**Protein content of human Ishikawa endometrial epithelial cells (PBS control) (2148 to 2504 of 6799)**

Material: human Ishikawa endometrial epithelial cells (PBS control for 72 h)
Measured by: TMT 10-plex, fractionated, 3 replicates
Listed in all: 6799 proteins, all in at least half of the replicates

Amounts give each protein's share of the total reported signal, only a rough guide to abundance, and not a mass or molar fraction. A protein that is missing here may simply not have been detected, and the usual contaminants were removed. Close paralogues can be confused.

| rank | symbol | name | share (ppm) |
| --- | --- | --- | --- |
| 2148 | MPHOSPH10 | U3 small nucleolar ribonucleoprotein protein MPP10 | 81 |
| 2149 | TMF1 | TATA element modulatory factor | 81 |
| 2150 | COG4 | Conserved oligomeric Golgi complex subunit 4 | 81 |
| 2151 | SLC7A5 | Large neutral amino acids transporter small subunit 1 | 81 |
| 2152 | HDAC6 | Protein deacetylase HDAC6 | 81 |
| 2153 | DNAJC13 | DnaJ homolog subfamily C member 13 | 80 |
| 2154 | SUN2 | SUN domain-containing protein 2 | 80 |
| 2155 | CD59 | CD59 glycoprotein | 80 |
| 2156 | ARPIN | Arpin | 80 |
| 2157 | MRPS30 | Large ribosomal subunit protein mL65 | 80 |
| 2158 | PGR | Progesterone receptor | 80 |
| 2159 | GNPNAT1 | Glucosamine 6-phosphate N-acetyltransferase | 80 |
| 2160 | RACGAP1 | Rac GTPase-activating protein 1 | 80 |
| 2161 | ELOC | Elongin-C | 80 |
| 2162 | NDUFA8 | NADH dehydrogenase [ubiquinone] 1 alpha subcomplex subunit 8 | 80 |
| 2163 | ECI1 | Enoyl-CoA delta isomerase 1, mitochondrial | 80 |
| 2164 | UCHL5 | Ubiquitin carboxyl-terminal hydrolase isozyme L5 | 80 |
| 2165 | RTN4 | Reticulon-4 | 80 |
| 2166 | IMPA2 | Inositol monophosphatase 2 | 80 |
| 2167 | BIRC6 | Dual E2 ubiquitin-conjugating enzyme/E3 ubiquitin-protein ligase BIRC6 | 80 |
| 2168 | ZMYM2 | Zinc finger MYM-type protein 2 | 80 |
| 2169 | MRPS31 | Small ribosomal subunit protein mS31 | 80 |
| 2170 | GLS | Glutaminase kidney isoform, mitochondrial | 79 |
| 2171 | RBBP5 | Retinoblastoma-binding protein 5 | 79 |
| 2172 | SOX17 | Transcription factor SOX-17 | 79 |
| 2173 | PPP2R5E | Serine/threonine-protein phosphatase 2A 56 kDa regulatory subunit epsilon isoform | 79 |
| 2174 | CCDC186 | Coiled-coil domain-containing protein 186 | 79 |
| 2175 | CWC27 | Spliceosome-associated protein CWC27 homolog | 79 |
| 2176 | PSMB4 | Proteasome subunit beta type-4 | 79 |
| 2177 | DPP9 | Dipeptidyl peptidase 9 | 79 |
| 2178 | STRN4 | Striatin-4 | 79 |
| 2179 | ERGIC3 | Endoplasmic reticulum-Golgi intermediate compartment protein 3 | 79 |
| 2180 | XPC | DNA repair protein complementing XP-C cells | 79 |
| 2181 | MPC1 | Mitochondrial pyruvate carrier 1 | 79 |
| 2182 | MCTS1 | Malignant T-cell-amplified sequence 1 | 79 |
| 2183 | SPECC1L | Cytospin-A | 79 |
| 2184 | QSOX2 | Sulfhydryl oxidase 2 | 79 |
| 2185 | OTUD6B | Deubiquitinase OTUD6B | 79 |
| 2186 | LMF2 | Lipase maturation factor 2 | 78 |
| 2187 | SREK1 | Splicing regulatory glutamine/lysine-rich protein 1 | 78 |
| 2188 | OSBPL8 | Oxysterol-binding protein-related protein 8 | 78 |
| 2189 | GALE | UDP-glucose 4-epimerase | 78 |
| 2190 | ATPAF2 | ATP synthase mitochondrial F1 complex assembly factor 2 | 78 |
| 2191 | MINPP1 | Multiple inositol polyphosphate phosphatase 1 | 78 |
| 2192 | RCOR1 | REST corepressor 1 | 78 |
| 2193 | QTRT2 | Queuine tRNA-ribosyltransferase accessory subunit 2 | 78 |
| 2194 | PKP4 | Plakophilin-4 | 78 |
| 2195 | SPATS2L | SPATS2-like protein | 78 |
| 2196 | BRI3BP | BRI3-binding protein | 78 |
| 2197 | ACYP1 | Acylphosphatase-1 | 78 |
| 2198 | NHSL3 | NHS-like protein 3 | 78 |
| 2199 | KLC4 | Kinesin light chain 4 | 78 |
| 2200 | CTSA | Lysosomal protective protein | 78 |
| 2201 | SLC38A1 | Sodium-coupled neutral amino acid symporter 1 | 78 |
| 2202 | RELA | Transcription factor p65 | 78 |
| 2203 | LIN7C | Protein lin-7 homolog C | 78 |
| 2204 | NDUFB4 | NADH dehydrogenase [ubiquinone] 1 beta subcomplex subunit 4 | 78 |
| 2205 | GPHN | Gephyrin | 78 |
| 2206 | STAU2 | Double-stranded RNA-binding protein Staufen homolog 2 | 78 |
| 2207 | ZC3HC1 | Zinc finger C3HC-type protein 1 | 77 |
| 2208 | SPINT1 | Kunitz-type protease inhibitor 1 | 77 |
| 2209 | LMAN2 | Vesicular integral-membrane protein VIP36 | 77 |
| 2210 | CKAP2 | Cytoskeleton-associated protein 2 | 77 |
| 2211 | NOP14 | Nucleolar protein 14 | 77 |
| 2212 | COG5 | Conserved oligomeric Golgi complex subunit 5 | 77 |
| 2213 | NEK9 | Serine/threonine-protein kinase Nek9 | 77 |
| 2214 | UTP20 | Small subunit processome component 20 homolog | 77 |
| 2215 | NUDT5 | ADP-sugar pyrophosphatase | 77 |
| 2216 | ABHD14B | Putative protein-lysine deacylase ABHD14B | 77 |
| 2217 | WIZ | Protein Wiz | 77 |
| 2218 | ATP5MK | ATP synthase F(0) complex subunit k, mitochondrial | 77 |
| 2219 | RBM5 | RNA-binding protein 5 | 77 |
| 2220 | PPM1B | Protein phosphatase 1B | 77 |
| 2221 | L2HGDH | L-2-hydroxyglutarate dehydrogenase, mitochondrial | 77 |
| 2222 | ELMOD2 | ELMO domain-containing protein 2 | 77 |
| 2223 | NDC80 | Kinetochore protein NDC80 homolog | 77 |
| 2224 | NDUFS2 | NADH dehydrogenase [ubiquinone] iron-sulfur protein 2, mitochondrial | 76 |
| 2225 | PPP1R8 | Nuclear inhibitor of protein phosphatase 1 | 76 |
| 2226 | PSME3IP1 | PSME3-interacting protein | 76 |
| 2227 | DNAJC2 | DnaJ homolog subfamily C member 2 | 76 |
| 2228 | TARDBP | TAR DNA-binding protein 43 | 76 |
| 2229 | EIF6 | Eukaryotic translation initiation factor 6 | 76 |
| 2230 | FAM162A | Protein FAM162A | 76 |
| 2231 | MYEF2 | Myelin expression factor 2 | 76 |
| 2232 | MYG1 | MYG1 exonuclease | 76 |
| 2233 | PFDN2 | Prefoldin subunit 2 | 76 |
| 2234 | BMS1 | Ribosome biogenesis protein BMS1 homolog | 76 |
| 2235 | PRIM1 | DNA primase small subunit | 76 |
| 2236 | FAT1 | Protocadherin Fat 1 | 75 |
| 2237 | TBL1XR1 | F-box-like/WD repeat-containing protein TBL1XR1 | 75 |
| 2238 | CAT | Catalase | 75 |
| 2239 | STX5 | Syntaxin-5 | 75 |
| 2240 | UQCRFS1 | Cytochrome b-c1 complex subunit Rieske, mitochondrial | 75 |
| 2241 | FHL1 | Four and a half LIM domains protein 1 | 75 |
| 2242 | PTPN2 | Tyrosine-protein phosphatase non-receptor type 2 | 75 |
| 2243 | TMED3 | Transmembrane emp24 domain-containing protein 3 | 75 |
| 2244 | NCOR2 | Nuclear receptor corepressor 2 | 75 |
| 2245 | USP39 | Ubiquitin carboxyl-terminal hydrolase 39 | 75 |
| 2246 | SLC25A6 | ADP/ATP translocase 3 | 75 |
| 2247 | PPP2R2A | Serine/threonine-protein phosphatase 2A 55 kDa regulatory subunit B alpha isoform | 75 |
| 2248 | TERF2IP | Telomeric repeat-binding factor 2-interacting protein 1 | 75 |
| 2249 | NT5DC2 | 5'-nucleotidase domain-containing protein 2 | 75 |
| 2250 | ITGB5 | Integrin beta-5 | 75 |
| 2251 | ARHGEF16 | Rho guanine nucleotide exchange factor 16 | 74 |
| 2252 | STXBP1 | Syntaxin-binding protein 1 | 74 |
| 2253 | HSD17B11 | Estradiol 17-beta-dehydrogenase 11 | 74 |
| 2254 | MANBA | Beta-mannosidase | 74 |
| 2255 | ALKBH5 | RNA demethylase ALKBH5 | 74 |
| 2256 | MRPS35 | Small ribosomal subunit protein mS35 | 74 |
| 2257 | PBX1 | Pre-B-cell leukemia transcription factor 1 | 74 |
| 2258 | TBL3 | Transducin beta-like protein 3 | 74 |
| 2259 | CSPG4 | Chondroitin sulfate proteoglycan 4 | 74 |
| 2260 | MRPS34 | Small ribosomal subunit protein mS34 | 74 |
| 2261 | CCDC9 | Coiled-coil domain-containing protein 9 | 74 |
| 2262 | DMXL1 | DmX-like protein 1 | 74 |
| 2263 | DHX8 | ATP-dependent RNA helicase DHX8 | 74 |
| 2264 | NFKB2 | Nuclear factor NF-kappa-B p100 subunit | 74 |
| 2265 | TMEM126A | Transmembrane protein 126A | 74 |
| 2266 | NFIC | Nuclear factor 1 C-type | 74 |
| 2267 | NKRF | NF-kappa-B-repressing factor | 74 |
| 2268 | MRPS5 | Small ribosomal subunit protein uS5m | 73 |
| 2269 | DIS3L2 | DIS3-like exonuclease 2 | 73 |
| 2270 | CTBP2 | C-terminal-binding protein 2 | 73 |
| 2271 | DYNLL2 | Dynein light chain 2, cytoplasmic | 73 |
| 2272 | FAF1 | FAS-associated factor 1 | 73 |
| 2273 | LEMD2 | LEM domain-containing protein 2 | 73 |
| 2274 | AARSD1 | Alanyl-tRNA editing protein Aarsd1 | 73 |
| 2275 | FUCA2 | Plasma alpha-L-fucosidase | 73 |
| 2276 | ACOT9 | Acyl-coenzyme A thioesterase 9, mitochondrial | 73 |
| 2277 | DNAJC11 | DnaJ homolog subfamily C member 11 | 73 |
| 2278 | COPS6 | COP9 signalosome complex subunit 6 | 73 |
| 2279 | SRGAP2 | SLIT-ROBO Rho GTPase-activating protein 2 | 73 |
| 2280 | NDUFB10 | NADH dehydrogenase [ubiquinone] 1 beta subcomplex subunit 10 | 73 |
| 2281 | YES1 | Tyrosine-protein kinase Yes | 73 |
| 2282 | LNPEP | Leucyl-cystinyl aminopeptidase | 73 |
| 2283 | RABL6 | Rab-like protein 6 | 73 |
| 2284 | EPM2AIP1 | EPM2A-interacting protein 1 | 72 |
| 2285 | SRPK1 | SRSF protein kinase 1 | 72 |
| 2286 | ENOPH1 | Enolase-phosphatase E1 | 72 |
| 2287 | ELOB | Elongin-B | 72 |
| 2288 | GTF3C4 | General transcription factor 3C polypeptide 4 | 72 |
| 2289 | DHRS4 | Dehydrogenase/reductase SDR family member 4 | 72 |
| 2290 | MRRF | Ribosome-recycling factor, mitochondrial | 72 |
| 2291 | TNC | Tenascin | 72 |
| 2292 | HACD2 | Very-long-chain (3R)-3-hydroxyacyl-CoA dehydratase 2 | 72 |
| 2293 | SLMAP | Sarcolemmal membrane-associated protein | 72 |
| 2294 | ABHD11 | sn-1-specific diacylglycerol lipase ABHD11 | 72 |
| 2295 | TNPO3 | Transportin-3 | 72 |
| 2296 | PUM1 | Pumilio homolog 1 | 72 |
| 2297 | GATAD2A | Transcriptional repressor p66-alpha | 72 |
| 2298 | TPPP3 | Tubulin polymerization-promoting protein family member 3 | 72 |
| 2299 | FSTL1 | Follistatin-related protein 1 | 72 |
| 2300 | GNB2 | Guanine nucleotide-binding protein G(I)/G(S)/G(T) subunit beta-2 | 72 |
| 2301 | NACA | Nascent polypeptide-associated complex subunit alpha, muscle-specific form | 71 |
| 2302 | H2AC4 | Histone H2A type 1-B/E | 71 |
| 2303 | ALDH1L1 | Cytosolic 10-formyltetrahydrofolate dehydrogenase | 71 |
| 2304 | PFN2 | Profilin-2 | 71 |
| 2305 | NIFK | MKI67 FHA domain-interacting nucleolar phosphoprotein | 71 |
| 2306 | MTMR1 | Phosphatidylinositol-3-phosphate phosphatase MTMR1 | 71 |
| 2307 | ZNF598 | E3 ubiquitin-protein ligase ZNF598 | 71 |
| 2308 | NDUFAF2 | NADH dehydrogenase [ubiquinone] 1 alpha subcomplex assembly factor 2 | 71 |
| 2309 | WAPL | Wings apart-like protein homolog | 71 |
| 2310 | NDUFS5 | NADH dehydrogenase [ubiquinone] iron-sulfur protein 5 | 71 |
| 2311 | POLA1 | DNA polymerase alpha catalytic subunit | 71 |
| 2312 | ATL2 | Atlastin-2 | 71 |
| 2313 | HMGN4 | High mobility group nucleosome-binding domain-containing protein 4 | 71 |
| 2314 | STAM2 | Signal transducing adapter molecule 2 | 71 |
| 2315 | FTSJ3 | pre-rRNA 2'-O-ribose RNA methyltransferase FTSJ3 | 71 |
| 2316 | MIF | Macrophage migration inhibitory factor | 70 |
| 2317 | LAMP1 | Lysosome-associated membrane glycoprotein 1 | 70 |
| 2318 | CRK | Adapter molecule crk | 70 |
| 2319 | MAPK14 | Mitogen-activated protein kinase 14 | 70 |
| 2320 | PHF8 | Histone lysine demethylase PHF8 | 70 |
| 2321 | HEXA | Beta-hexosaminidase subunit alpha | 70 |
| 2322 | AKR1C2 | Aldo-keto reductase family 1 member C2 | 70 |
| 2323 | METTL14 | N(6)-adenosine-methyltransferase non-catalytic subunit METTL14 | 70 |
| 2324 | RFC3 | Replication factor C subunit 3 | 70 |
| 2325 | KDM2A | Lysine-specific demethylase 2A | 70 |
| 2326 | NOM1 | Nucleolar MIF4G domain-containing protein 1 | 70 |
| 2327 | DCTN2 | Dynactin subunit 2 | 70 |
| 2328 | POLR3A | DNA-directed RNA polymerase III subunit RPC1 | 70 |
| 2329 | EDC3 | Enhancer of mRNA-decapping protein 3 | 70 |
| 2330 | METTL3 | N(6)-adenosine-methyltransferase catalytic subunit METTL3 | 70 |
| 2331 | SPATS2 | Spermatogenesis-associated serine-rich protein 2 | 70 |
| 2332 | MRPL30 | Large ribosomal subunit protein uL30m | 70 |
| 2333 | TMX2 | Thioredoxin-related transmembrane protein 2 | 70 |
| 2334 | ARMCX3 | Armadillo repeat-containing X-linked protein 3 | 70 |
| 2335 | PWP2 | Periodic tryptophan protein 2 homolog | 69 |
| 2336 | PIGS | GPI-anchor transamidase component PIGS | 69 |
| 2337 | CDKN2AIP | CDKN2A-interacting protein | 69 |
| 2338 | RAB3IP | Rab-3A-interacting protein | 69 |
| 2339 | KIF1B | Kinesin-like protein KIF1B | 69 |
| 2340 | NHERF2 | Na(+)/H(+) exchange regulatory cofactor NHE-RF2 | 69 |
| 2341 | CHD8 | Chromodomain-helicase-DNA-binding protein 8 | 69 |
| 2342 | NCSTN | Nicastrin | 69 |
| 2343 | GNPDA2 | Glucosamine-6-phosphate deaminase 2 | 69 |
| 2344 | PFKFB2 | 6-phosphofructo-2-kinase/fructose-2,6-bisphosphatase 2 | 69 |
| 2345 | PALS2 | Protein PALS2 | 69 |
| 2346 | GTPBP1 | GTP-binding protein 1 | 69 |
| 2347 | ARAF | Serine/threonine-protein kinase A-Raf | 69 |
| 2348 | MRPL22 | Large ribosomal subunit protein uL22m | 69 |
| 2349 | DAP3 | Small ribosomal subunit protein mS29 | 69 |
| 2350 | KIDINS220 | Kinase D-interacting substrate of 220 kDa | 69 |
| 2351 | TXNDC17 | Thioredoxin domain-containing protein 17 | 68 |
| 2352 | TNPO2 | Transportin-2 | 68 |
| 2353 | USP6NL | USP6 N-terminal-like protein | 68 |
| 2354 | SEPTIN5 | Septin-5 | 68 |
| 2355 | MAP1B | Microtubule-associated protein 1B | 68 |
| 2356 | PCID2 | PCI domain-containing protein 2 | 68 |
| 2357 | PAX8 | Paired box protein Pax-8 | 68 |
| 2358 | STX4 | Syntaxin-4 | 68 |
| 2359 | LAMB1 | Laminin subunit beta-1 | 68 |
| 2360 | RBM34 | RNA-binding protein 34 | 68 |
| 2361 | RBM33 | RNA-binding protein 33 | 68 |
| 2362 | MGST1 | Microsomal glutathione S-transferase 1 | 68 |
| 2363 | GPC1 | Glypican-1 | 68 |
| 2364 | INCENP | Inner centromere protein | 68 |
| 2365 | SPAST | Spastin | 68 |
| 2366 | VWA8 | von Willebrand factor A domain-containing protein 8 | 68 |
| 2367 | ECT2 | Protein ECT2 | 68 |
| 2368 | MRPL20 | Large ribosomal subunit protein bL20m | 68 |
| 2369 | UBR7 | Putative E3 ubiquitin-protein ligase UBR7 | 68 |
| 2370 | GBA1 | Lysosomal acid glucosylceramidase | 68 |
| 2371 | HMBS | Porphobilinogen deaminase | 67 |
| 2372 | WFS1 | Wolframin | 67 |
| 2373 | UBE2E3 | Ubiquitin-conjugating enzyme E2 E3 | 67 |
| 2374 | KIF20A | Kinesin-like protein KIF20A | 67 |
| 2375 | TFIP11 | Tuftelin-interacting protein 11 | 67 |
| 2376 | TOMM40 | Mitochondrial import receptor subunit TOM40 homolog | 67 |
| 2377 | WDR18 | WD repeat-containing protein 18 | 67 |
| 2378 | POLR3B | DNA-directed RNA polymerase III subunit RPC2 | 67 |
| 2379 | RABGGTB | Geranylgeranyl transferase type-2 subunit beta | 67 |
| 2380 | LMBRD2 | G-protein coupled receptor-associated protein LMBRD2 | 67 |
| 2381 | SMARCA1 | SWI/SNF-related matrix-associated actin-dependent regulator of chromatin subfamily A member 1 | 67 |
| 2382 | RPRD2 | Regulation of nuclear pre-mRNA domain-containing protein 2 | 67 |
| 2383 | BYSL | Bystin | 67 |
| 2384 | TSR1 | Pre-rRNA-processing protein TSR1 homolog | 67 |
| 2385 | SDF2 | Stromal cell-derived factor 2 | 67 |
| 2386 | LGALS1 | Galectin-1 | 67 |
| 2387 | PPIL1 | Peptidyl-prolyl cis-trans isomerase-like 1 | 67 |
| 2388 | BRD1 | Bromodomain-containing protein 1 | 67 |
| 2389 | CNPY2 | Protein canopy homolog 2 | 67 |
| 2390 | ADPRS | ADP-ribosylhydrolase ARH3 | 67 |
| 2391 | XRN1 | 5'-3' exoribonuclease 1 | 67 |
| 2392 | MGAT1 | Alpha-1,3-mannosyl-glycoprotein 2-beta-N-acetylglucosaminyltransferase | 67 |
| 2393 | C9orf78 | Splicing factor C9orf78 | 66 |
| 2394 | APLP2 | Amyloid beta precursor like protein 2 | 66 |
| 2395 | CCDC25 | Coiled-coil domain-containing protein 25 | 66 |
| 2396 | ARHGAP17 | Rho GTPase-activating protein 17 | 66 |
| 2397 | DNAJB12 | DnaJ homolog subfamily B member 12 | 66 |
| 2398 | LPCAT1 | Lysophosphatidylcholine acyltransferase 1 | 66 |
| 2399 | RAB3D | Ras-related protein Rab-3D | 66 |
| 2400 | THOC7 | THO complex subunit 7 | 66 |
| 2401 | PLK1 | Serine/threonine-protein kinase PLK1 | 66 |
| 2402 | POLR1E | DNA-directed RNA polymerase I subunit RPA49 | 66 |
| 2403 | LANCL1 | Glutathione S-transferase LANCL1 | 66 |
| 2404 | PI4KA | Phosphatidylinositol 4-kinase alpha | 66 |
| 2405 | FOXK1 | Forkhead box protein K1 | 66 |
| 2406 | REPS1 | RalBP1-associated Eps domain-containing protein 1 | 66 |
| 2407 | INTS12 | Integrator complex subunit 12 | 66 |
| 2408 | FLAD1 | FAD synthase | 66 |
| 2409 | COPS7B | COP9 signalosome complex subunit 7b | 66 |
| 2410 | IMPA1 | Inositol monophosphatase 1 | 66 |
| 2411 | OTULIN | Ubiquitin thioesterase otulin | 66 |
| 2412 | GNL2 | Nucleolar GTP-binding protein 2 | 66 |
| 2413 | STK3 | Serine/threonine-protein kinase 3 | 65 |
| 2414 | ERG28 | Ergosterol biosynthetic protein 28 homolog | 65 |
| 2415 | NOL8 | Nucleolar protein 8 | 65 |
| 2416 | RPLP2 | Large ribosomal subunit protein P2 | 65 |
| 2417 | NDE1 | Nuclear distribution protein nudE homolog 1 | 65 |
| 2418 | PSMG1 | Proteasome assembly chaperone 1 | 65 |
| 2419 | TRMT61A | tRNA (adenine(58)-N(1))-methyltransferase catalytic subunit TRMT61A | 65 |
| 2420 | TUBGCP3 | Gamma-tubulin complex component 3 | 65 |
| 2421 | ITSN1 | Intersectin-1 | 65 |
| 2422 | MVK | Mevalonate kinase | 65 |
| 2423 | CHD1 | Chromodomain-helicase-DNA-binding protein 1 | 65 |
| 2424 | RAB8A | Ras-related protein Rab-8A | 65 |
| 2425 | ALG5 | Dolichyl-phosphate beta-glucosyltransferase | 65 |
| 2426 | NME3 | Nucleoside diphosphate kinase 3 | 65 |
| 2427 | RTF2 | Replication termination factor 2 | 65 |
| 2428 | MRPS18A | Large ribosomal subunit protein mL66 | 65 |
| 2429 | MTIF2 | Translation initiation factor IF-2, mitochondrial | 65 |
| 2430 | MRPS2 | Small ribosomal subunit protein uS2m | 65 |
| 2431 | CHTOP | Chromatin target of PRMT1 protein | 64 |
| 2432 | CGGBP1 | CGG triplet repeat-binding protein 1 | 64 |
| 2433 | FKBP2 | Peptidyl-prolyl cis-trans isomerase FKBP2 | 64 |
| 2434 | EMC7 | Endoplasmic reticulum membrane protein complex subunit 7 | 64 |
| 2435 | SLC25A19 | Mitochondrial thiamine pyrophosphate carrier | 64 |
| 2436 | LYPLA1 | Acyl-protein thioesterase 1 | 64 |
| 2437 | GIT2 | ARF GTPase-activating protein GIT2 | 64 |
| 2438 | SBNO1 | Protein strawberry notch homolog 1 | 64 |
| 2439 | MAP4K4 | Mitogen-activated protein kinase kinase kinase kinase 4 | 64 |
| 2440 | CBS | Cystathionine beta-synthase | 64 |
| 2441 | MRPL9 | Large ribosomal subunit protein bL9m | 64 |
| 2442 | DNAJB6 | DnaJ homolog subfamily B member 6 | 64 |
| 2443 | TTC12 | Tetratricopeptide repeat protein 12 | 64 |
| 2444 | GNA11 | Guanine nucleotide-binding protein subunit alpha-11 | 64 |
| 2445 | ASAH1 | Acid ceramidase | 64 |
| 2446 | NBAS | NBAS subunit of NRZ tethering complex | 63 |
| 2447 | MRPL44 | Large ribosomal subunit protein mL44 | 63 |
| 2448 | NIPSNAP2 | Protein NipSnap homolog 2 | 63 |
| 2449 | ATP5PD | ATP synthase peripheral stalk subunit d, mitochondrial | 63 |
| 2450 | CNOT2 | CCR4-NOT transcription complex subunit 2 | 63 |
| 2451 | PTCD3 | Small ribosomal subunit protein mS39 | 63 |
| 2452 | FLOT1 | Flotillin-1 | 63 |
| 2453 | RIPK1 | Receptor-interacting serine/threonine-protein kinase 1 | 63 |
| 2454 | SNX27 | Sorting nexin-27 | 63 |
| 2455 | PCYT2 | Ethanolamine-phosphate cytidylyltransferase | 63 |
| 2456 | SP1 | Transcription factor Sp1 | 63 |
| 2457 | RNF214 | RING finger protein 214 | 63 |
| 2458 | SLC34A2 | Sodium-dependent phosphate transport protein 2B | 63 |
| 2459 | CPT1A | Carnitine O-palmitoyltransferase 1, liver isoform | 63 |
| 2460 | PCLAF | PCNA-associated factor | 63 |
| 2461 | THUMPD3 | tRNA (guanine(6)-N(2))-methyltransferase THUMP3 | 63 |
| 2462 | NUP188 | Nucleoporin NUP188 | 63 |
| 2463 | AAR2 | Protein AAR2 homolog | 63 |
| 2464 | PWP1 | Periodic tryptophan protein 1 homolog | 63 |
| 2465 | KAZN | Kazrin | 63 |
| 2466 | SCLY | Selenocysteine lyase | 63 |
| 2467 | FTO | Alpha-ketoglutarate-dependent dioxygenase FTO | 63 |
| 2468 | OCRL | Inositol polyphosphate 5-phosphatase OCRL | 63 |
| 2469 | GRK2 | Beta-adrenergic receptor kinase 1 | 62 |
| 2470 | PEBP1 | Phosphatidylethanolamine-binding protein 1 | 62 |
| 2471 | PSMD10 | 26S proteasome non-ATPase regulatory subunit 10 | 62 |
| 2472 | GUK1 | Guanylate kinase | 62 |
| 2473 | USP48 | Ubiquitin carboxyl-terminal hydrolase 48 | 62 |
| 2474 | ARL6IP1 | ADP-ribosylation factor-like protein 6-interacting protein 1 | 62 |
| 2475 | RSF1 | Remodeling and spacing factor 1 | 62 |
| 2476 | NUP88 | Nuclear pore complex protein Nup88 | 62 |
| 2477 | SEC24A | Protein transport protein Sec24A | 62 |
| 2478 | FAR1 | Fatty acyl-CoA reductase 1 | 62 |
| 2479 | NFIA | Nuclear factor 1 A-type | 62 |
| 2480 | GTF2A2 | Transcription initiation factor IIA subunit 2 | 62 |
| 2481 | PTGR2 | Prostaglandin reductase 2 | 62 |
| 2482 | ANAPC7 | Anaphase-promoting complex subunit 7 | 62 |
| 2483 | POLR1B | DNA-directed RNA polymerase I subunit RPA2 | 62 |
| 2484 | ACADSB | Short/branched chain specific acyl-CoA dehydrogenase, mitochondrial | 62 |
| 2485 | NOP16 | Nucleolar protein 16 | 62 |
| 2486 | NUDCD1 | NudC domain-containing protein 1 | 62 |
| 2487 | BAG5 | BAG family molecular chaperone regulator 5 | 62 |
| 2488 | KANK2 | KN motif and ankyrin repeat domain-containing protein 2 | 62 |
| 2489 | NDUFB6 | NADH dehydrogenase [ubiquinone] 1 beta subcomplex subunit 6 | 62 |
| 2490 | ANPEP | Aminopeptidase N | 62 |
| 2491 | LSM4 | U6 snRNA-associated Sm-like protein LSm4 | 62 |
| 2492 | LRIG1 | Leucine-rich repeats and immunoglobulin-like domains protein 1 | 62 |
| 2493 | ZC3H13 | Zinc finger CCCH domain-containing protein 13 | 62 |
| 2494 | LAS1L | Ribosomal biogenesis protein LAS1L | 62 |
| 2495 | WASL | Actin nucleation-promoting factor WASL | 62 |
| 2496 | TRIOBP | TRIO and F-actin-binding protein | 62 |
| 2497 | GGA2 | ADP-ribosylation factor-binding protein GGA2 | 61 |
| 2498 | TMEM43 | Transmembrane protein 43 | 61 |
| 2499 | RAB5A | Ras-related protein Rab-5A | 61 |
| 2500 | ANKRD28 | Serine/threonine-protein phosphatase 6 regulatory ankyrin repeat subunit A | 61 |
| 2501 | ADAM10 | Disintegrin and metalloproteinase domain-containing protein 10 | 61 |
| 2502 | CTDP1 | RNA polymerase II subunit A C-terminal domain phosphatase | 61 |
| 2503 | ALAD | Delta-aminolevulinic acid dehydratase | 61 |
| 2504 | SUZ12 | Polycomb protein SUZ12 | 61 |